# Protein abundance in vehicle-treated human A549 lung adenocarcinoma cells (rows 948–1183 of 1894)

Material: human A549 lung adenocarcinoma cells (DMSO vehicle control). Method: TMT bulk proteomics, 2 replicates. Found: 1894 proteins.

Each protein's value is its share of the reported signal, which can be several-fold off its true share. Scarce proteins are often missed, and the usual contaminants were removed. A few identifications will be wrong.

| symbol | accession | description | share (%) | detected in |
| --- | --- | --- | --- | --- |
| CCAR2 | Q8N163 | Cell cycle and apoptosis regulator protein 2 | 0.016 | 2/2 |
| UQCRH | P07919 | Cytochrome b-c1 complex subunit 6, mitochondrial | 0.016 | 2/2 |
| ACO1 | P21399 | Cytoplasmic aconitate hydratase | 0.016 | 2/2 |
| CMPK1 | P30085 | UMP-CMP kinase | 0.016 | 2/2 |
| BANF1 | O75531 | Barrier-to-autointegration factor | 0.016 | 2/2 |
| KDELR1 | P24390 | ER lumen protein-retaining receptor 1 | 0.016 | 2/2 |
| OCIAD2 | Q56VL3 | OCIA domain-containing protein 2 | 0.016 | 2/2 |
| COPS4 | Q9BT78 | COP9 signalosome complex subunit 4 | 0.016 | 2/2 |
| TIMM50 | Q3ZCQ8 | Mitochondrial import inner membrane translocase subunit TIM50 | 0.016 | 2/2 |
| HINT2 | Q9BX68 | Adenosine 5'-monophosphoramidase HINT2 | 0.016 | 2/2 |
| CYB5A | P00167 | Cytochrome b5 | 0.016 | 2/2 |
| C21orf33 | A0A0B4J2D5 | Glutamine amidotransferase-like class 1 domain-containing protein 3B, mitochondrial | 0.016 | 2/2 |
| DNAJC8 | O75937 | DnaJ homolog subfamily C member 8 | 0.016 | 2/2 |
| CSTB | P04080 | Cystatin-B | 0.016 | 2/2 |
| VASP | P50552 | Vasodilator-stimulated phosphoprotein | 0.016 | 2/2 |
| NSFL1C | Q9UNZ2 | NSFL1 cofactor p47 | 0.015 | 2/2 |
| PSMB6 | P28072 | Proteasome subunit beta type-6 | 0.015 | 2/2 |
| SUCLA2 | Q9P2R7 | Succinate--CoA ligase [ADP-forming] subunit beta, mitochondrial | 0.015 | 2/2 |
| EBNA1BP2 | Q99848 | Probable rRNA-processing protein EBP2 | 0.015 | 2/2 |
| RPS27L | Q71UM5 | Ribosomal protein eS27-like | 0.015 | 2/2 |
| NDUFA8 | P51970 | NADH dehydrogenase [ubiquinone] 1 alpha subcomplex subunit 8 | 0.015 | 2/2 |
| LACTB2 | Q53H82 | Endoribonuclease LACTB2 | 0.015 | 2/2 |
| LGALS3 | P17931 | Galectin-3 | 0.015 | 2/2 |
| SEC22B | O75396 | Vesicle-trafficking protein SEC22b | 0.015 | 2/2 |
| RBBP4 | Q09028 | Histone-binding protein RBBP4 | 0.015 | 2/2 |
| SAR1A | Q9NR31 | Small COPII coat GTPase SAR1A | 0.015 | 2/2 |
| SRRM1 | Q8IYB3 | Serine/arginine repetitive matrix protein 1 | 0.015 | 2/2 |
| LRRC47 | Q8N1G4 | Leucine-rich repeat-containing protein 47 | 0.015 | 2/2 |
| CDC37 | Q16543 | Hsp90 co-chaperone Cdc37 | 0.015 | 2/2 |
| SRP72 | O76094 | Signal recognition particle subunit SRP72 | 0.015 | 2/2 |
| METAP2 | P50579 | Methionine aminopeptidase 2 | 0.015 | 2/2 |
| GNB1 | P62873 | Guanine nucleotide-binding protein G(I)/G(S)/G(T) subunit beta-1 | 0.015 | 2/2 |
| PTRH2 | Q9Y3E5 | Peptidyl-tRNA hydrolase 2, mitochondrial | 0.015 | 2/2 |
| TJP1 | Q07157 | Tight junction protein 1 | 0.015 | 2/2 |
| ABCF2 | Q9UG63 | ATP-binding cassette sub-family F member 2 | 0.015 | 2/2 |
| NANS | Q9NR45 | N-acetylneuraminate-9-phosphate synthase | 0.015 | 2/2 |
| ATOX1 | O00244 | Copper transport protein ATOX1 | 0.015 | 2/2 |
| TMX1 | Q9H3N1 | Thioredoxin-related transmembrane protein 1 | 0.015 | 2/2 |
| ACP1 | P24666 | Low molecular weight phosphotyrosine protein phosphatase | 0.015 | 2/2 |
| SLC25A4 | P12235 | ADP/ATP translocase 1 | 0.015 | 2/2 |
| RRS1 | Q15050 | Ribosome biogenesis regulatory protein homolog | 0.015 | 2/2 |
| HCFC1 | P51610 | Host cell factor 1 | 0.015 | 2/2 |
| SARNP | P82979 | SAP domain-containing ribonucleoprotein | 0.015 | 2/2 |
| RPS6KA3 | P51812 | Ribosomal protein S6 kinase alpha-3 | 0.015 | 2/2 |
| CLTB | P09497 | Clathrin light chain B | 0.015 | 2/2 |
| COMT | P21964 | Catechol O-methyltransferase | 0.015 | 2/2 |
| DAZAP1 | Q96EP5 | DAZ-associated protein 1 | 0.015 | 2/2 |
| WDR12 | Q9GZL7 | Ribosome biogenesis protein WDR12 | 0.015 | 2/2 |
| FDPS | P14324 | Farnesyl pyrophosphate synthase | 0.015 | 2/2 |
| SBDS | Q9Y3A5 | Ribosome maturation protein SBDS | 0.015 | 2/2 |
| CAT | P04040 | Catalase | 0.015 | 2/2 |
| GNAS | Q5JWF2 | Guanine nucleotide-binding protein G(s) subunit alpha isoforms XLas | 0.015 | 2/2 |
| PAK2 | Q13177 | Serine/threonine-protein kinase PAK 2 | 0.015 | 2/2 |
| VARS1 | P26640 | Valine--tRNA ligase | 0.014 | 2/2 |
| ME1 | P48163 | NADP-dependent malic enzyme | 0.014 | 2/2 |
| COX7A2 | P14406 | Cytochrome c oxidase subunit 7A2, mitochondrial | 0.014 | 2/2 |
| XRN2 | Q9H0D6 | 5'-3' exoribonuclease 2 | 0.014 | 2/2 |
| METAP1 | P53582 | Methionine aminopeptidase 1 | 0.014 | 2/2 |
| TRIP13 | Q15645 | Pachytene checkpoint protein 2 homolog | 0.014 | 2/2 |
| PEPD | P12955 | Xaa-Pro dipeptidase | 0.014 | 2/2 |
| RER1 | O15258 | Protein RER1 | 0.014 | 2/2 |
| NAPA | P54920 | Alpha-soluble NSF attachment protein | 0.014 | 2/2 |
| EIF4H | Q15056 | Eukaryotic translation initiation factor 4H | 0.014 | 2/2 |
| NPLOC4 | Q8TAT6 | Nuclear protein localization protein 4 homolog | 0.014 | 2/2 |
| ACOT13 | Q9NPJ3 | Acyl-coenzyme A thioesterase 13 | 0.014 | 2/2 |
| PNN | Q9H307 | Pinin | 0.014 | 2/2 |
| ATP2B1 | P20020 | Plasma membrane calcium-transporting ATPase 1 | 0.014 | 2/2 |
| PRPS2 | P11908 | Ribose-phosphate pyrophosphokinase 2 | 0.014 | 2/2 |
| TUBB6 | Q9BUF5 | Tubulin beta-6 chain | 0.014 | 2/2 |
| H2BC13 | Q99880 | Histone H2B type 1-L | 0.014 | 2/2 |
| SART3 | Q15020 | Spliceosome associated factor 3, U4/U6 recycling protein | 0.014 | 2/2 |
| SRP68 | Q9UHB9 | Signal recognition particle subunit SRP68 | 0.014 | 2/2 |
| STAT3 | P40763 | Signal transducer and activator of transcription 3 | 0.014 | 2/2 |
| MYDGF | Q969H8 | Myeloid-derived growth factor | 0.014 | 2/2 |
| HEATR1 | Q9H583 | HEAT repeat-containing protein 1 | 0.014 | 2/2 |
| SNRPG | P62308 | Small nuclear ribonucleoprotein G | 0.014 | 2/2 |
| CTNND1 | O60716 | Catenin delta-1 | 0.014 | 2/2 |
| EIF6 | P56537 | Eukaryotic translation initiation factor 6 | 0.014 | 2/2 |
| VBP1 | P61758 | Prefoldin subunit 3 | 0.013 | 2/2 |
| AGK | Q53H12 | Acylglycerol kinase, mitochondrial | 0.013 | 2/2 |
| LONP1 | P36776 | Lon protease homolog, mitochondrial | 0.013 | 2/2 |
| AKR1A1 | P14550 | Aldo-keto reductase family 1 member A1 | 0.013 | 2/2 |
| CDK1 | P06493 | Cyclin-dependent kinase 1 | 0.013 | 2/2 |
| DKC1 | O60832 | H/ACA ribonucleoprotein complex subunit DKC1 | 0.013 | 2/2 |
| AP2M1 | Q96CW1 | AP-2 complex subunit mu | 0.013 | 2/2 |
| CSNK2B | P67870 | Casein kinase II subunit beta | 0.013 | 2/2 |
| HSP90AB4P | Q58FF6 | Putative heat shock protein HSP 90-beta 4 | 0.013 | 2/2 |
| HADH | Q16836 | Hydroxyacyl-coenzyme A dehydrogenase, mitochondrial | 0.013 | 2/2 |
| SF3B6 | Q9Y3B4 | Splicing factor 3B subunit 6 | 0.013 | 2/2 |
| GNG5 | P63218 | Guanine nucleotide-binding protein G(I)/G(S)/G(O) subunit gamma-5 | 0.013 | 2/2 |
| FKBP10 | Q96AY3 | Peptidyl-prolyl cis-trans isomerase FKBP10 | 0.013 | 2/2 |
| DBNL | Q9UJU6 | Drebrin-like protein | 0.013 | 2/2 |
| PRAF2 | O60831 | PRA1 family protein 2 | 0.013 | 2/2 |
| TFAM | Q00059 | Transcription factor A, mitochondrial | 0.013 | 2/2 |
| CLPTM1 | O96005 | Putative lipid scramblase CLPTM1 | 0.013 | 2/2 |
| SMC2 | O95347 | Structural maintenance of chromosomes protein 2 | 0.013 | 2/2 |
| EHD2 | Q9NZN4 | EH domain-containing protein 2 | 0.013 | 2/2 |
| AP1G1 | O43747 | AP-1 complex subunit gamma-1 | 0.013 | 2/2 |
| ARL3 | P36405 | ADP-ribosylation factor-like protein 3 | 0.013 | 2/2 |
| TACO1 | Q9BSH4 | Translational activator of cytochrome c oxidase 1 | 0.013 | 2/2 |
| PMPCB | O75439 | Mitochondrial-processing peptidase subunit beta | 0.013 | 2/2 |
| GGH | Q92820 | Gamma-glutamyl hydrolase | 0.013 | 2/2 |
| PLAA | Q9Y263 | Phospholipase A-2-activating protein | 0.013 | 2/2 |
| PDHB | P11177 | Pyruvate dehydrogenase E1 component subunit beta, mitochondrial | 0.013 | 2/2 |
| SRSF11 | Q05519 | Serine/arginine-rich splicing factor 11 | 0.013 | 2/2 |
| ACO2 | Q99798 | Aconitate hydratase, mitochondrial | 0.013 | 2/2 |
| PPID | Q08752 | Peptidyl-prolyl cis-trans isomerase D | 0.013 | 2/2 |
| ATP5MJ | P56378 | ATP synthase F(0) complex subunit j, mitochondrial | 0.013 | 2/2 |
| NNT | Q13423 | NAD(P) transhydrogenase, mitochondrial | 0.013 | 2/2 |
| CNPY2 | Q9Y2B0 | Protein canopy homolog 2 | 0.012 | 2/2 |
| UBE2I | P63279 | SUMO-conjugating enzyme UBC9 | 0.012 | 2/2 |
| RFC4 | P35249 | Replication factor C subunit 4 | 0.012 | 2/2 |
| NUP133 | Q8WUM0 | Nuclear pore complex protein Nup133 | 0.012 | 2/2 |
| NDUFA5 | Q16718 | NADH dehydrogenase [ubiquinone] 1 alpha subcomplex subunit 5 | 0.012 | 2/2 |
| ZC3HAV1 | Q7Z2W4 | Zinc finger CCCH-type antiviral protein 1 | 0.012 | 2/2 |
| PFAS | O15067 | Phosphoribosylformylglycinamidine synthase | 0.012 | 2/2 |
| DUSP3 | P51452 | Dual specificity protein phosphatase 3 | 0.012 | 2/2 |
| TRAM1 | Q15629 | Translocating chain-associated membrane protein 1 | 0.012 | 2/2 |
| TM9SF2 | Q99805 | Transmembrane 9 superfamily member 2 | 0.012 | 2/2 |
| SNRPB2 | P08579 | U2 small nuclear ribonucleoprotein B'' | 0.012 | 2/2 |
| HMGN2 | P05204 | Non-histone chromosomal protein HMG-17 | 0.012 | 2/2 |
| GGCT | O75223 | Gamma-glutamylcyclotransferase | 0.012 | 2/2 |
| PLD3 | Q8IV08 | 5'-3' exonuclease PLD3 | 0.012 | 2/2 |
| EDF1 | O60869 | Endothelial differentiation-related factor 1 | 0.012 | 2/2 |
| SMU1 | Q2TAY7 | WD40 repeat-containing protein SMU1 | 0.012 | 2/2 |
| PPP5C | P53041 | Serine/threonine-protein phosphatase 5 | 0.012 | 1/2 |
| PLS1 | Q14651 | Plastin-1 | 0.012 | 2/2 |
| NAXE | Q8NCW5 | NAD(P)H-hydrate epimerase | 0.012 | 2/2 |
| CISD2 | Q8N5K1 | CDGSH iron-sulfur domain-containing protein 2 | 0.012 | 2/2 |
| ATP1B3 | P54709 | Sodium/potassium-transporting ATPase subunit beta-3 | 0.012 | 2/2 |
| EIF1 | P41567 | Eukaryotic translation initiation factor 1 | 0.012 | 2/2 |
| NIPSNAP1 | Q9BPW8 | Protein NipSnap homolog 1 | 0.012 | 2/2 |
| HSD17B11 | Q8NBQ5 | Estradiol 17-beta-dehydrogenase 11 | 0.012 | 2/2 |
| IPO9 | Q96P70 | Importin-9 | 0.012 | 2/2 |
| HMOX1 | P09601 | Heme oxygenase 1 | 0.012 | 2/2 |
| LAMTOR5 | O43504 | Ragulator complex protein LAMTOR5 | 0.012 | 2/2 |
| UBTF | P17480 | Nucleolar transcription factor 1 | 0.012 | 2/2 |
| SQSTM1 | Q13501 | Sequestosome-1 | 0.012 | 2/2 |
| RNPS1 | Q15287 | RNA-binding protein with serine-rich domain 1 | 0.012 | 2/2 |
| MSH6 | P52701 | DNA mismatch repair protein Msh6 | 0.012 | 2/2 |
| PGAM5 | Q96HS1 | Serine/threonine-protein phosphatase PGAM5, mitochondrial | 0.012 | 2/2 |
| ADSL | P30566 | Adenylosuccinate lyase | 0.012 | 2/2 |
| NUP62 | P37198 | Nuclear pore glycoprotein p62 | 0.012 | 2/2 |
| COA3 | Q9Y2R0 | Cytochrome c oxidase assembly factor 3 homolog, mitochondrial | 0.012 | 2/2 |
| IPO4 | Q8TEX9 | Importin-4 | 0.012 | 2/2 |
| ACIN1 | Q9UKV3 | Apoptotic chromatin condensation inducer in the nucleus | 0.012 | 2/2 |
| TOR1AIP1 | Q5JTV8 | Torsin-1A-interacting protein 1 | 0.012 | 2/2 |
| MCTS1 | Q9ULC4 | Malignant T-cell-amplified sequence 1 | 0.012 | 2/2 |
| CHD4 | Q14839 | Chromodomain-helicase-DNA-binding protein 4 | 0.012 | 2/2 |
| TUBA1C | Q9BQE3 | Tubulin alpha-1C chain | 0.012 | 2/2 |
| EMD | P50402 | Emerin | 0.012 | 2/2 |
| HM13 | Q8TCT9 | Signal peptide peptidase | 0.012 | 2/2 |
| NAT10 | Q9H0A0 | RNA cytidine acetyltransferase | 0.011 | 2/2 |
| CKAP5 | Q14008 | Cytoskeleton-associated protein 5 | 0.011 | 2/2 |
| UTP15 | Q8TED0 | U3 small nucleolar RNA-associated protein 15 homolog | 0.011 | 2/2 |
| SNRPF | P62306 | Small nuclear ribonucleoprotein F | 0.011 | 2/2 |
| NEDD8 | Q15843 | Ubiquitin-like protein NEDD8 | 0.011 | 1/2 |
| PEA15 | Q15121 | Astrocytic phosphoprotein PEA-15 | 0.011 | 2/2 |
| MCM7 | P33993 | DNA replication licensing factor MCM7 | 0.011 | 2/2 |
| APEH | P13798 | Acylamino-acid-releasing enzyme | 0.011 | 2/2 |
| STAU1 | O95793 | Double-stranded RNA-binding protein Staufen homolog 1 | 0.011 | 2/2 |
| EIF2A | Q9BY44 | Eukaryotic translation initiation factor 2A | 0.011 | 2/2 |
| SEC61B | P60468 | Protein transport protein Sec61 subunit beta | 0.011 | 2/2 |
| DDX39A | O00148 | ATP-dependent RNA helicase DDX39A | 0.011 | 2/2 |
| EFHD2 | Q96C19 | EF-hand domain-containing protein D2 | 0.011 | 2/2 |
| PRPF40A | O75400 | Pre-mRNA-processing factor 40 homolog A | 0.011 | 2/2 |
| TMEM43 | Q9BTV4 | Transmembrane protein 43 | 0.011 | 2/2 |
| MTREX | P42285 | Exosome RNA helicase MTR4 | 0.011 | 2/2 |
| LETM1 | O95202 | Mitochondrial proton/calcium exchanger protein | 0.011 | 2/2 |
| PDHA1 | P08559 | Pyruvate dehydrogenase E1 component subunit alpha, somatic form, mitochondrial | 0.011 | 2/2 |
| ABCF1 | Q8NE71 | ATP-binding cassette sub-family F member 1 | 0.011 | 2/2 |
| SNRNP40 | Q96DI7 | U5 small nuclear ribonucleoprotein 40 kDa protein | 0.011 | 2/2 |
| GDI1 | P31150 | Rab GDP dissociation inhibitor alpha | 0.011 | 2/2 |
| AGFG1 | P52594 | Arf-GAP domain and FG repeat-containing protein 1 | 0.011 | 2/2 |
| EDC4 | Q6P2E9 | Enhancer of mRNA-decapping protein 4 | 0.011 | 2/2 |
| ARF6 | P62330 | ADP-ribosylation factor 6 | 0.011 | 2/2 |
| AIP | O00170 | AH receptor-interacting protein | 0.011 | 2/2 |
| MTPN | P58546 | Myotrophin | 0.011 | 2/2 |
| CD9 | P21926 | CD9 antigen | 0.011 | 2/2 |
| CTNNA1 | P35221 | Catenin alpha-1 | 0.011 | 2/2 |
| BLMH | Q13867 | Bleomycin hydrolase | 0.011 | 2/2 |
| NUP214 | P35658 | Nuclear pore complex protein Nup214 | 0.011 | 2/2 |
| CDC5L | Q99459 | Cell division cycle 5-like protein | 0.011 | 2/2 |
| SLC25A13 | Q9UJS0 | Electrogenic aspartate/glutamate antiporter SLC25A13, mitochondrial | 0.011 | 2/2 |
| UTP20 | O75691 | Small subunit processome component 20 homolog | 0.011 | 2/2 |
| TMEM97 | Q5BJF2 | Sigma intracellular receptor 2 | 0.011 | 2/2 |
| FARSA | Q9Y285 | Phenylalanine--tRNA ligase alpha subunit | 0.011 | 2/2 |
| MARCKSL1 | P49006 | MARCKS-related protein | 0.011 | 2/2 |
| MCCC2 | Q9HCC0 | Methylcrotonoyl-CoA carboxylase beta chain, mitochondrial | 0.011 | 2/2 |
| SRSF4 | Q08170 | Serine/arginine-rich splicing factor 4 | 0.011 | 2/2 |
| RPS29 | P62273 | Small ribosomal subunit protein uS14 | 0.011 | 2/2 |
| TCEA1 | P23193 | Transcription elongation factor A protein 1 | 0.011 | 2/2 |
| CCAR1 | Q8IX12 | Cell division cycle and apoptosis regulator protein 1 | 0.011 | 2/2 |
| SRSF9 | Q13242 | Serine/arginine-rich splicing factor 9 | 0.011 | 2/2 |
| SRRM2 | Q9UQ35 | Serine/arginine repetitive matrix protein 2 | 0.01 | 2/2 |
| JAGN1 | Q8N5M9 | Protein jagunal homolog 1 | 0.01 | 2/2 |
| PNPO | Q9NVS9 | Pyridoxine-5'-phosphate oxidase | 0.01 | 2/2 |
| NDUFS7 | O75251 | NADH dehydrogenase [ubiquinone] iron-sulfur protein 7, mitochondrial | 0.01 | 2/2 |
| WDR75 | Q8IWA0 | WD repeat-containing protein 75 | 0.01 | 1/2 |
| SLC25A10 | Q9UBX3 | Mitochondrial dicarboxylate carrier | 0.01 | 2/2 |
| HGS | O14964 | Hepatocyte growth factor-regulated tyrosine kinase substrate | 0.01 | 2/2 |
| ASNS | P08243 | Asparagine synthetase [glutamine-hydrolyzing] | 0.01 | 2/2 |
| CSTF2 | P33240 | Cleavage stimulation factor subunit 2 | 0.01 | 2/2 |
| NSF | P46459 | Vesicle-fusing ATPase | 0.01 | 2/2 |
| PMM2 | O15305 | Phosphomannomutase 2 | 0.01 | 2/2 |
| HMGA2 | P52926 | High mobility group protein HMGI-C | 0.01 | 2/2 |
| ATP6V1E1 | P36543 | V-type proton ATPase subunit E 1 | 0.01 | 2/2 |
| NUP98 | P52948 | Nuclear pore complex protein Nup98-Nup96 | 0.01 | 2/2 |
| PITRM1 | Q5JRX3 | Presequence protease, mitochondrial | 0.01 | 2/2 |
| DHRS7 | Q9Y394 | Dehydrogenase/reductase SDR family member 7 | 0.01 | 2/2 |
| CAMK2D | Q13557 | Calcium/calmodulin-dependent protein kinase type II subunit delta | 0.01 | 2/2 |
| LAMP1 | P11279 | Lysosome-associated membrane glycoprotein 1 | 0.01 | 2/2 |
| DENR | O43583 | Density-regulated protein | 0.01 | 2/2 |
| PFKM | P08237 | ATP-dependent 6-phosphofructokinase, muscle type | 0.01 | 2/2 |
| RPA2 | P15927 | Replication protein A 32 kDa subunit | 0.0099 | 2/2 |
| SUCLG2 | Q96I99 | Succinate--CoA ligase [GDP-forming] subunit beta, mitochondrial | 0.0099 | 2/2 |
| NUP205 | Q92621 | Nuclear pore complex protein Nup205 | 0.0099 | 2/2 |
| ABHD14B | Q96IU4 | Putative protein-lysine deacylase ABHD14B | 0.0099 | 2/2 |
| IGF2BP3 | O00425 | Insulin-like growth factor 2 mRNA-binding protein 3 | 0.0099 | 2/2 |
| TIMM44 | O43615 | Mitochondrial import inner membrane translocase subunit TIM44 | 0.0098 | 2/2 |
| NCKAP1 | Q9Y2A7 | Nck-associated protein 1 | 0.0098 | 2/2 |
| MYG1 | Q9HB07 | MYG1 exonuclease | 0.0098 | 2/2 |
| HDAC2 | Q92769 | Histone deacetylase 2 | 0.0098 | 2/2 |
| UBXN1 | Q04323 | UBX domain-containing protein 1 | 0.0098 | 2/2 |
| CD151 | P48509 | CD151 antigen | 0.0097 | 2/2 |
| MLEC | Q14165 | Malectin | 0.0097 | 2/2 |
| ATP6V1B2 | P21281 | V-type proton ATPase subunit B, brain isoform | 0.0097 | 2/2 |
| STRBP | Q96SI9 | Spermatid perinuclear RNA-binding protein | 0.0096 | 2/2 |
| QDPR | P09417 | Dihydropteridine reductase | 0.0096 | 2/2 |
| MYCBP | Q99417 | c-Myc-binding protein | 0.0096 | 2/2 |
| RCN2 | Q14257 | Reticulocalbin-2 | 0.0096 | 2/2 |
| PFDN1 | O60925 | Prefoldin subunit 1 | 0.0096 | 2/2 |
| GRB2 | P62993 | Growth factor receptor-bound protein 2 | 0.0096 | 2/2 |
| PSMF1 | Q92530 | Proteasome inhibitor PI31 subunit | 0.0095 | 2/2 |
| NIBAN2 | Q96TA1 | Protein Niban 2 | 0.0095 | 2/2 |
| DPY30 | Q9C005 | Protein dpy-30 homolog | 0.0095 | 2/2 |